# 551859, Calmodulin in Apis mellifera

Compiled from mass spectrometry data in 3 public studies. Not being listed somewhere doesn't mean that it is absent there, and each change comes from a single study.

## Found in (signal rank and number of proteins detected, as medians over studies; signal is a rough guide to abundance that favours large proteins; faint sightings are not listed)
- whole body | rank 150 of 1700 (1 study)
- sperm | rank 310 of 3400 (1 study)
- venom | rank 230 of 450 (1 study)